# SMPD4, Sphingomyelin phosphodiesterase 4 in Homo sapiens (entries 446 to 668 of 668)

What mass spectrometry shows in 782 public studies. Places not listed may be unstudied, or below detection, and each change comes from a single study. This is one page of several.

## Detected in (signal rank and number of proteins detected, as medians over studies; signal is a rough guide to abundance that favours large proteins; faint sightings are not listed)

- skin organoid epidermis — rank 3800 of 7100 (1 study)
- GSC456 glioblastoma stem cells — rank 3800 of 7000 (1 study)
- Panc-1 cells — rank 3800 of 6800 (4 studies, 2800 to 4900)
- EGI-1 cells — rank 3500 of 5800 (1 study)
- SK-MEL-2 cells — rank 3700 of 6600 (1 study)
- SUM159PT cells — rank 3500 of 5600 (5 studies, 2000 to 4500)
- low-grade serous ovarian carcinoma cell lines — rank 3400 of 5500 (1 study)
- bronchial epithelial cells (Homo sapiens with Severe acute respiratory syndrome-related coronavirus) — rank 3400 of 5400 (1 study)
- intestinal organoid monolayers (Homo sapiens with microbial community) — rank 3700 of 6300 (1 study)
- urothelial cells (Homo sapiens with BK polyomavirus) — rank 4100 of 7500 (1 study)
- bronchial epithelial cells (Homo sapiens with Severe acute respiratory syndrome coronavirus 2) — rank 3500 of 5400 (1 study)
- colon goblet cells — rank 3900 of 6800 (1 study)
- cultured adipocytes — rank 3700 of 6000 (1 study)
- U251 cells — rank 3900 of 6600 (2 studies, 3200 to 4500)
- bronchial epithelial cells — rank 3500 of 5500 (1 study)
- iPSC-derived retinal pigment epithelium — rank 4200 of 7600 (1 study)
- mesenchymal stem cells — rank 4100 of 7200 (2 studies, 3900 to 4300)
- adrenal gland — rank 4100 of 6900 (2 studies, 3500 to 4600)
- thoracic aorta — rank 4000 of 6800 (1 study)
- colorectal tumor — rank 4400 of 8000 (2 studies, 3600 to 5200)
- jejunal enterocytes — rank 3900 of 6200 (1 study)
- liver spheroids — rank 3800 of 5900 (1 study)
- BJ-5ta cells — rank 4000 of 6400 (1 study)
- HEL cells — rank 3700 of 5500 (1 study)
- pericytes (Homo sapiens with Human immunodeficiency virus 1 with Severe acute respiratory syndrome coronavirus 2) — rank 4000 of 6500 (1 study)
- renal proximal tubular epithelial cells — rank 4300 of 7500 (1 study)
- exocrine pancreas parenchyma — rank 3800 of 5900 (1 study)
- jejunal mucosa — rank 4000 of 6400 (1 study)
- pericytes (Homo sapiens with Severe acute respiratory syndrome coronavirus 2) — rank 4000 of 6500 (1 study)
- renal proximal tubular epithelial cells (Homo sapiens with BK polyomavirus) — rank 4400 of 7500 (1 study)
- fibroblasts (Homo sapiens with Murine respirovirus) — rank 4300 of 7300 (1 study)
- pancreas — rank 4000 of 6200 (3 studies, 2900 to 4100)
- white matter — rank 4200 of 6900 (1 study)
- intestinal epithelial cell monolayers — rank 3800 of 5500 (1 study)
- LP-1 cells — rank 4600 of 8100 (1 study)
- liver metastasis — rank 4300 of 7000 (1 study)
- HFFF-TERT fibroblasts (Homo sapiens with human cytomegalovirus) — rank 3900 of 5800 (1 study)
- OPM-2 cells — rank 4700 of 8100 (1 study)
- osteoblasts — rank 4400 of 7100 (1 study)
- prefrontal cortex — rank 4900 of 8500 (1 study)
- Ewing sarcoma cells — rank 4600 of 7300 (1 study)
- breast — rank 4800 of 7300 (1 study)
- microglia — rank 4900 of 7200 (1 study)

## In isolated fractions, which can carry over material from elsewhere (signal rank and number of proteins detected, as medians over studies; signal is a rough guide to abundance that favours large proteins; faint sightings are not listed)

- RPE1 cells, chromatin — rank 450 of 4600 (1 study)
- PNT2 cells, membranes — rank 380 of 3000 (1 study)
- SHEP21N cells, membranes — rank 420 of 3200 (1 study)
- Caco-2 cells, membranes — rank 440 of 2600 (1 study)
- pancreatic cancer cell lines, nucleus — rank 500 of 2800 (1 study)
- Huh7 cells, nucleus — rank 630 of 4200 (1 study)
- HEK293T cells, SEC61b-positive ER membrane vesicles — rank 420 of 1700 (1 study)
- HEK293 cells, chromatin — rank 700 of 4500 (1 study)
- H1299 cells, nuclear inclusions — rank 680 of 3300 (1 study)
- HEK293T cells, REEP5-positive ER membrane vesicles — rank 740 of 3700 (1 study)
- KBM-7 cells, chromatin — rank 710 of 3200 (1 study)
- HCT116 cells, membranes — rank 640 of 2400 (1 study)
- HEK293 cells, Sarkosyl-soluble fraction — rank 820 of 3300 (1 study)
- U2OS cells, chromatin — rank 930 of 4100 (2 studies, 570 to 1300)
- RS4;11 cells, cell surface — rank 760 of 2600 (1 study)
- HEK293T cells, mitochondria — rank 770 of 2700 (1 study)
- HEK293 cells, polysome fractions 9-10 — rank 800 of 2900 (1 study)
- HCT116 cells, nucleus — rank 910 of 3700 (2 studies, 570 to 1300)
- glioblastoma cells, mitochondria-associated membranes — rank 1300 of 7500 (1 study)
- LAPC-4 cells, extracellular vesicles — rank 1100 of 5600 (1 study)
- HEK293F cells, nucleus — rank 1100 of 5100 (1 study)
- iPSC-derived cardiac fibroblast matrix, decellularized extracellular matrix — rank 1200 of 5700 (1 study)
- PC-3 cells, membranes — rank 1100 of 4600 (1 study)
- fibroblasts, nucleus (Homo sapiens with Murine respirovirus) — rank 1300 of 6600 (1 study)
- naive pluripotent stem cells, chromatin — rank 1200 of 5600 (1 study)
- AMO-1 cells, cell surface — rank 950 of 3300 (1 study)
- fibroblasts, nucleus — rank 1400 of 6600 (1 study)
- HEK293 cells, mitochondria — rank 1400 of 7000 (2 studies, 840 to 2000)
- foreskin fibroblasts, nucleus — rank 1300 of 4500 (1 study)
- K562 cells, NP-40-soluble fraction — rank 1600 of 5400 (1 study)
- IMR-90 cells, insoluble fraction — rank 2000 of 7300 (1 study)

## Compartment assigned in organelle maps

- nucleus — NCI-H1975 cells, liver, SGBS preadipocytes

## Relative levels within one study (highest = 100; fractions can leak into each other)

- induced pluripotent stem cells 100, embryoid bodies 80, foreskin fibroblasts 52
- RS4;11 cells cell surface 100, BEL-1 cells cell surface 67, EBV B lymphoblastoid cells cell surface 65, BV-173 cells cell surface 61, down to SEM cells cell surface 31
- HL-60 cells 100, NB4 cells 58, ML-2 cells 57, Kasumi-1 cells 56, down to RS4;11 cells 26
- NALM-16 cells 100, COG-LL-332h cells 75, 380 cells 75, PEER cells 73, down to COG-LL-355h cells 43
- induced pluripotent stem cells 100, iPSC-derived endothelial cells 45, HUVEC 31
- HepG2 cells 100, HuH-6 cells 84, Huh7 cells 81, Hep3B cells 79, down to HLF cells 47
- Panc 10.05 cells 100, HPAC cells 88, MIA PaCa-2 cells 84, PANC-1 cells 62, down to SW1990 cells 51
- HepG2 cells 100, Huh-6 cells 84, Huh7 cells 81, Hep3B cells 79, down to HLF cells 47
- JHOC-5 cells 100, CaOV3 cells 74, ES-2 cells 63, KURAMOCHI cells 62, down to NIH:OVCAR-3 cells 48
- fractions of neural stem cells: nucleus 100, whole 28, cytosol 8
- fractions of HEK293T cells: REEP5-positive ER membrane vesicles 100, microsomes 26, whole 14
- fractions of HEK293T cells: SEC61b-positive ER membrane vesicles 100, microsomes 32, whole 20

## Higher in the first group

- human A1847 ovarian cancer cells; thalidomide-degrader-resistant vs parental: 1.6x (n=4)
- cultured human cells; Toxoplasma gondii infection vs uninfected: 1.6x (n=6)
- human HEK293T cells; cPDS vs untreated: 1.5x (n=5)
- human HEK293T cells; MARCHF6 knockout vs non-targeting control: 1.3x (n=3)
- human HMC3 microglial cells; narciclasine (24 h) vs DMSO: 1.5x (n=3)
- polysomes isolated from human Huh7 cells; poliovirus (4 h) vs mock: 2.2x (n=3)
- human Ff-I01 iPSCs differentiated into hepatocyte-like cells in 2D culture; day 4 of differentiation vs day 0 iPSCs: 1.8x (n=2)
- human Ff-I01 iPSCs differentiated into hepatocyte-like cells in 2D culture; day 7 of differentiation vs day 0 iPSCs: 2.7x (n=3)
- human Ff-I01 iPSCs differentiated into hepatocyte-like cells in 2D culture; day 9 of differentiation vs day 0 iPSCs: 2.4x (n=3)
- human Ff-I01 iPSCs differentiated into hepatocyte-like cells in 2D culture; day 11 of differentiation vs day 0 iPSCs: 2.1x (n=3); this study has 3 more such comparisons
- human K562 leukemia cells; CDS2 knockout vs control sgRNA: 1.5x (n=4)
- liver tissue from patients with hepatocellular carcinoma; hepatocellular carcinoma tumor vs adjacent non-tumor tissue: 1.6x (n=124)
- human ReNcell neural stem cells differentiated into neurons; day 18 vs day 0 of neuronal induction, 3D culture: 1.4x (n=2)
- human SH-SY5Y neuroblastoma cells; retinoic acid (7 days) vs vehicle: 1.5x (n=3)
- human SH-SY5Y neuroblastoma cells; retinoic acid in 10% FBS for 6 days vs undifferentiated: 3.4x (n=3)
- human SH-SY5Y neuroblastoma cells; retinoic acid in 3% FBS for 6 days vs undifferentiated: 3.2x (n=3)
- human SW620 colorectal cancer cells; oxaliplatin vs untreated, both with OGT knockdown: 2.3x (n=3)
- human U937 promonocytic cells; DON vs untreated: 1.4x (n=3)
- human U937 promonocytic cells; DON plus prostratin vs untreated: 1.5x (n=3)

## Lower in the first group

- human A549 lung adenocarcinoma cells; dexamethasone (1 µM, 48 h) vs untreated: 1.5x (n=4)
- chromatin fraction of human BLaER1 cells; 24 h after induction vs uninduced, both DMSO vehicle: 1.9x (n=3)
- engineered cardiac microtissues from human embryonic stem cell-derived cardiomyocytes and fibroblasts; hESC-macrophage engraftment vs no macrophages, day 3: 2.6x (n=7)
- human cerebral organoids derived from stem cells; day 43 vs day 0 of differentiation: 1.4x (n=4)
- human cerebral organoids derived from stem cells; day 70 vs day 0 of differentiation: 1.6x (n=4)
- human cerebral organoids derived from stem cells; day 120 vs day 0 of differentiation: 1.7x (n=4)
- primary chronic lymphocytic leukemia B cells from peripheral blood of patients, cultured ex vivo; 48 h after BCR stimulation vs before stimulation: 1.6x (n=6)
- colon tissue from colorectal cancer patients; colorectal cancer tumor vs adjacent normal tissue: 1.6x (n=45)
- 10-week cortical organoids differentiated from human induced pluripotent stem cells vs human induced pluripotent stem cells (UCLiOO017-A-1 line); cortical organoids (IDMA medium) vs undifferentiated iPSCs: 1.9x (n=3)
- human neural stem cells differentiated in culture for 14 days vs human neural stem cells in culture; 14 days of differentiation (PBS) vs undifferentiated: 1.7x (n=3)
- human FreeStyle 293-F (HEK293) suspension cells; AAV5 triple transfection (72 h) vs mock transfection: 2.1x (n=3)
- human HT-1080 fibrosarcoma cells; miR-940 overexpression vs control pre-miR transfection: 1.6x (n=4)
- human hTERT RPE-1 retinal pigment epithelial cells; ionizing radiation-induced senescence vs proliferating cells: 1.6x (n=4)
- induced hepatocytes differentiated from human iPSCs in culture vs human induced pluripotent stem cells; induced hepatocytes vs iPSCs, both control: 1.9x (n=5)
- human hiPSC-derived Ngn2-induced neurons vs human hiPSCs; Ngn2-induced neurons (18 days) vs hiPSCs: 2.5x (n=2)
- H9 human embryonic stem cells differentiating into induced neurons by NGN2 induction; day 1 vs day 0 of neuronal differentiation: 1.7x (n=2)
- H9 human embryonic stem cells differentiating into induced neurons by NGN2 induction; day 2 vs day 0 of neuronal differentiation: 1.9x (n=2)
- H9 human embryonic stem cells differentiating into induced neurons by NGN2 induction; day 4 vs day 0 of neuronal differentiation: 2.5x (n=2)
- H9 human embryonic stem cells differentiating into induced neurons by NGN2 induction; day 6 vs day 0 of neuronal differentiation: 2.4x (n=2); this study has 3 more such comparisons
- human iPSC-derived NGN2-induced glial-free excitatory neurons (igNeurons) differentiated from iPSCs; 9 days of differentiation vs undifferentiated iPSCs: 2.7x (n=3)
- human iPSC-derived NGN2-induced glial-free excitatory neurons (igNeurons) differentiated from iPSCs; day 40 neurons vs undifferentiated iPSCs: 3.4x (n=3)
- human H9 embryonic stem cell-derived induced neurons at day 12 of differentiation; FAM134C-GFP rescue vs double knockout without rescue: 1.3x (n=3)
- human induced pluripotent stem cells 201B7 vs human dermal fibroblasts HDF1388 in culture; iPSC 201B7 vs parental dermal fibroblasts: 2.3x (n=3)
- human iPSC-derived cardiomyocytes; day 60 vs day 5 of maturation, cTnC D65A mutant: 2.6x (n=3)
- human iPSC-derived endothelial cells vs human induced pluripotent stem cells; iPSC-derived endothelial cells (day 21) vs undifferentiated iPSCs: 2.1x (n=3)
- human KOLF2.1J iPSCs differentiated into neurons in culture; day 10 of neuronal differentiation vs undifferentiated iPSCs: 1.8x (n=5)
- human KOLF2.1J iPSCs differentiated into neurons in culture; day 14 of neuronal differentiation vs undifferentiated iPSCs: 1.9x (n=5)
- human KOLF2.1J iPSCs differentiated into neurons in culture; day 21 of neuronal differentiation vs undifferentiated iPSCs: 1.8x (n=5)
- human KOLF2.1J iPSCs differentiated into neurons in culture; day 28 of neuronal differentiation vs undifferentiated iPSCs: 2.6x (n=5)
- human K029A melanoma cells; chronic BRAF-inhibitor resistant vs parental, both DMSO-treated: 1.6x (n=3)
- lysosomes isolated by Lyso-IP from human K562 CRISPRi cells (total lysosomal extract); MYLIP knockdown vs non-targeting control: 1.5x (n=3)
- lysosomes isolated by Lyso-IP from human K562 CRISPRi cells (total lysosomal extract); ATP6V1E1 knockdown vs non-targeting control: 1.3x (n=3)
- human LUHMES cells differentiated towards neurons in culture; day 15 of differentiation vs day 0, wild type: 1.5x (n=3)
- membrane proteins from human lung adenocarcinoma cell lines; CL1-5 cell line vs CL1-0 cell line: 2x (n=3)
- human MCF7 breast cancer cells; STARD7 shRNA knockdown vs control shRNA: 2x (n=3)
- human MDA-MB-231 breast cancer cells; palbociclib (7 days) vs DMSO, in serum-containing medium: 1.4x (n=2)
- primary human myotubes differentiated in culture from skeletal muscle myoblasts in serum-free medium; IGF1 supplementation vs none, day 3 of differentiation: 2.6x (n=4)
- primary human myotubes differentiated in culture from skeletal muscle myoblasts in serum-free medium; IGF1 supplementation vs none, day 10 of differentiation: 7.7x (n=4)
- primary human myotubes differentiated in culture from skeletal muscle myoblasts in serum-free medium; day 10 vs day 1 of differentiation, with IGF1: 4x (n=4)
- human PANC-1 pancreatic cancer cells; PRLX-93936 (500 nM, 6 h) vs DMSO: 2.8x (n=2)
- human PANC-1 pancreatic cancer cells; PRLX-93936 (500 nM, 10 h) vs DMSO: 2.8x (n=3)
- single human RKO cells; fixed for 20 min (0.3) vs fresh: 1.5x (n=17)
- human SKOV3-IP1 ovarian cancer cells; 500 nM decitabine vs untreated: 2.4x (n=3)
- patient-derived SU-DIPGXIII diffuse midline glioma cells; FB23-2 (8 µM, 24 h) vs DMSO: quantified only in DMSO control (n=3)
- human TIG-3 diploid fibroblasts; H-RAS G12V transformed vs hTERT/SV40 immortalized: 1.7x (n=4)

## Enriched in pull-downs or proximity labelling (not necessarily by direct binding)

- anti-FLAG pull-downs from human 293FT cells; FLAG-SPSB1 pull-down vs empty vector pull-down: quantified only in SPSB1 bait (n=4)
- RIME pull-downs from human 42D enzalutamide-resistant prostate cancer cells; ARNTL pull-down vs IgG, enzalutamide-resistant 42D cells: 4.7x (n=4)
- streptavidin pull-downs of biotinylated proteins from human cells expressing TurboID constructs; TurboID-KCNK3 pull-down vs YFP or empty-vector control: quantified only in TurboID-KCNK3 (n=4)
- anti-CK1α immunoprecipitates from human cultured cells; wild-type (0 h) CK1α pull-down vs CK1α knockout: 2x (n=4)
- streptavidin pull-downs of BioID-labelled proteins from human Flp-In T-REx 293 cells; PIH1D1 BioID vs EGFP BioID, starvation: quantified only in PIH1D1 starved (n=3)
- streptavidin pull-downs of BioID-labelled proteins from human Flp-In T-REx 293 cells; RPAP3 BioID vs EGFP BioID, starvation: quantified only in RPAP3 starved (n=3)
- streptavidin pull-downs of BioID-labelled proteins from human Flp-In T-REx 293 cells; UXT BioID vs EGFP BioID, starvation: quantified only in UXT starved (n=3)
- biotinylated DNA pull-downs from nuclear extracts of human glioblastoma stem cells; IQGAP3 promoter region 2 DNA pull-down vs control pull-down: 5.5x (n=2)
- GFP-Trap pull-downs from human HEK-293 T-REx Flp-In cells; GFP-METTL9 pull-down vs GFP alone: quantified only in GFP-METTL9 (n=3)
- anti-FLAG pull-downs from human Flp-In T-REx HEK293 cells inducibly expressing V5-FLAG-tagged GCase or empty vector; wild-type GCase pull-down vs empty vector control: 11x (n=2)
- anti-FLAG pull-downs from human Flp-In T-REx HEK293 cells inducibly expressing V5-FLAG-tagged GCase or empty vector; E326K GCase pull-down vs empty vector control: 10x (n=2)
- anti-FLAG pull-downs from human Flp-In T-REx HEK293 cells inducibly expressing V5-FLAG-tagged GCase or empty vector; L444P GCase pull-down vs empty vector control: 10x (n=2)
- Strep-Tactin pull-downs from human HEK293 Jump-In cells expressing Strep-HA tagged bait; SLC6A8 wild-type pull-down vs GFP alone: quantified only in SLC6A8 WT (n=2)
- human HEK293T cells, nucleus proximity-labeling samples; BmTyr with Cu labeling vs untransfected: quantified only in BmTyr Cu (n=3)
- anti-FLAG pull-downs from human HEK293T cells; FLAG-Nup50 (aa 1-120) pull-down vs empty vector: quantified only in FLAG-Nup50 1-120 (n=3)
- anti-GFP BiCAP pull-downs from human HEK293T cells co-expressing V1 and V2 constructs; FAM134B BiCAP pull-down vs control vector pull-down, both with Torin 1: 2.8x (n=3)
- streptavidin pull-downs of biotinylated proteins from human HEK293T cells expressing miniTurbo constructs; SMPD4 C-terminal miniTurbo pull-down vs NLS-miniTurbo alone: 300x (n=2)
- streptavidin pull-downs of biotinylated proteins from human HEK293T cells expressing miniTurbo constructs; SMPD4 N-terminal miniTurbo pull-down vs NLS-miniTurbo alone: 210x (n=2)
- streptavidin pull-downs of biotinylated proteins from human HEK293T cells expressing miniTurbo constructs; SMPD4 C-terminal miniTurbo pull-down vs mock: 680x (n=2)
- streptavidin pull-downs of biotinylated proteins from live human HEK293T cells expressing APEX2 constructs; APEX2-lamin A fusion vs free APEX2: 2.3x (n=4)
- streptavidin pull-downs from paraformaldehyde-fixed human HEK293T cells expressing lamin A, labelled in trans with scFv-APEX2; SunTag-lamin A vs untagged lamin A: 2.2x (n=3)
- GFP-Trap pull-downs from lentivirally transduced human HUVECs; mEGFP-SEC22B pull-down vs mEGFP alone pull-down: 7.5x (n=3)
- RIME pull-downs from human LNCaP prostate cancer cells; ARNTL pull-down vs IgG, cells in FBS: 3x (n=4)
- RIME pull-downs from human LNCaP prostate cancer cells; ARNTL pull-down vs IgG, cells treated with enzalutamide for 48 h: 5.9x (n=4)
- anti-FLAG pull-downs from human MDA-MB-231 cells; Flag-UBL3 pull-down vs Flag empty vector: 11x (n=3)
- anti-FLAG pull-downs from human MDA-MB-231 cells; Flag-UBL3 pull-down vs Flag-UBL3 C113/114A mutant pull-down: 29x (n=3)
- anti-HA pull-downs from human SH-SY5Y cells stably expressing HA-FLAG-tagged proteins; HA-FLAG-CCNF pull-down vs HA-FLAG-TBC1D7 pull-down: quantified only in CCNF bait (n=3)
- biotin-azide Neutravidin pull-downs of photo-crosslinked probe-labelled proteins from human SJSA-1 cells; OB-b3 probe (1 µM) vs null probe (20 µM): quantified only in OB-b3 probe (n=4)
- anti-Flag pull-downs from human SW620 colorectal cancer cells; SLAP-Flag pull-down vs control pull-down: 4.9x (n=3)
- BioID proximity-labelled proteins from human T-REx HEK293 cells; NS2A BioID vs negative control: 4.5x (n=3)
- BioID proximity-labelled proteins from human T-REx HEK293 cells; NS4A BioID vs negative control: 18x (n=4)
- BioID proximity-labelled proteins from human T-REx HEK293 cells; NS4B BioID vs negative control: 7.7x (n=4)
- anti-GFP pull-downs from human U2OS cells; GFP-FAM134B pull-down vs GFP alone: quantified only in FAM134B DMSO (n=3)
- streptavidin pull-downs of APEX-biotinylated proteins from tetracycline-induced human U2OS cells under sodium arsenate stress; G3BP1-APEX vs NES-APEX pull-down, both with QUMA-1 and arsenate stress: 2.2x (n=4)

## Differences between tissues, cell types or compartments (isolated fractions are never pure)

- Homo sapiens CD4+ T cells; nucleus vs cytosol, resting cells: 4.2x higher (n=3)
- cortical brain tissue of healthy adult humans; isolated cerebral vessels vs bulk cortical tissue: 12x higher (n=4)
- Homo sapiens cultured cells; nucleus vs cytoplasm in mock-infected cells: 30x higher (n=4)
- Homo sapiens; fibroblasts vs embryonic stem cells: 1.5x lower (n=3)
- Homo sapiens; fibroblasts vs iPSCs: 1.9x lower (n=3)
- Homo sapiens; foreskin fibroblasts vs H9 embryonic stem cells: 1.5x lower (n=3)
- Homo sapiens; foreskin fibroblasts vs HS980 embryonic stem cells: 1.5x lower (n=3)
- Homo sapiens foreskin fibroblasts; nuclear vs cytoplasmic fraction, mock-infected: 5.6x higher (n=3)
- Homo sapiens HEK293F cells; nuclear fraction vs cytoplasmic fraction: 13x higher (n=4)
- human HEK293T cells expressing cleavable epitope-tagged REEP5; microsomes vs cell lysate: 1.8x higher (n=3)
- Homo sapiens; HepG2 cells vs PH5CH hepatocytes: 1.6x higher (n=3)
- Homo sapiens; HT-29 cells vs iPSCs: 1.5x lower (n=3)
- Homo sapiens; HUVECs vs iPSCs: 3.1x lower (n=3)
- human neural stem cells; nucleus vs whole cell input: 2.9x higher (n=4)
- human neural stem cells; nucleus vs cytosol: 13x higher (n=4)

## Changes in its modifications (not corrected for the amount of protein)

- K453 ubiquitination (GlyGly-Lys) (Q9NXE4): human A549-ACE2 cells; SARS-CoV-2 infection (24 h) vs mock: 2x lower (n=4)
- S169 phosphorylation (Q9NXE4): human OVCAR5 ovarian cancer cells; cisplatin for 24 h vs untreated, V5 control cells: 2.5x lower (n=4)
- S169 phosphorylation (Q9NXE4): human OVCAR5 ovarian cancer cells; cisplatin for 24 h vs untreated, V5-CT45 cells: 3.2x lower (n=4)
- S169 phosphorylation (Q9NXE4): human RPE1 epithelial cells; DYRK1B-SFB overexpression (doxycycline, 36 h) vs DYRK1B control line: 3.8x higher (n=2)
- S248 phosphorylation (Q9NXE4): human DLD-1 cells; 10% serum (10 min) vs untreated: 16x lower (n=4)
- S281 phosphorylation (Q9NXE4): human cardiac myocytes (HCM) in culture; 10% serum (10 min) vs untreated: 5.8x higher (n=4)
- S281 phosphorylation (Q9NXE4): human ML-1 cells; 10% serum (10 min) vs untreated: 69x higher (n=4)
- S281 phosphorylation (Q9NXE4): human SU-DHL-4 cells; additional 10% serum (10 min) vs untreated: 9.8x higher (n=4)
- S285 phosphorylation (Q9NXE4): human BT-474 cells; 10% serum (10 min) vs untreated: 1.7x lower (n=4)
- S285 phosphorylation (Q9NXE4): human cardiac myocytes (HCM) in culture; 10% serum (10 min) vs untreated: 2.2x higher (n=4)
- S285 phosphorylation (Q9NXE4): human ML-1 cells; 10% serum (10 min) vs untreated: 2.8x lower (n=4)
- S285 phosphorylation (Q9NXE4): human OVCAR5 ovarian cancer cells; cisplatin for 24 h vs untreated, V5-CT45 cells: quantified only in CT45 untreated (n=4)
- S551 phosphorylation (Q9NXE4): human HepG2 cells; 10% serum (10 min) vs untreated: 26x higher (n=4)
- S554 phosphorylation (Q9NXE4): human cardiac myocytes (HCM) in culture; 10% serum (10 min) vs untreated: 3.3x lower (n=4)
- S554 phosphorylation (Q9NXE4): human DLD-1 cells; 10% serum (10 min) vs untreated: 5.3x lower (n=4)
- S792 phosphorylation (Q9NXE4): human NCI-H358 lung cancer cells; MRTX1257 (24 h) vs DMSO: 1.3x lower (n=4)
- S792 phosphorylation (Q9NXE4): human Jurkat T cells; activation for 18 h vs unstimulated: 1.6x higher (n=3)
- S792 phosphorylation (Q9NXE4): human MIA PaCa-2 pancreatic cancer cells; MRTX1257 (24 h) vs DMSO: 1.9x lower (n=4)
- S792 phosphorylation (Q9NXE4): human retinal pigment epithelial cells; okadaic acid vs untreated: 1.8x lower (n=3)
- S792 phosphorylation (Q9NXE4): human RPE1 epithelial cells; DYRK1B-SFB overexpression (doxycycline, 36 h) vs DYRK1B control line: 1.5x lower (n=2)
- S792 phosphorylation (Q9NXE4): human RPE-1 retinal pigment epithelial cells; DYRK1A(WT)-SFB overexpression vs parental: 2x lower (n=4)
- S792 phosphorylation (Q9NXE4): human RPE-1 retinal pigment epithelial cells; kinase-dead DYRK1A(K188R)-SFB vs wild-type DYRK1A-SFB overexpression: 2.2x higher (n=4)
- S792 phosphorylation (Q9NXE4): human SW-480 colorectal adenocarcinoma cells; LB-100 (4 µM, 12 h) vs untreated: 1.7x higher (n=4)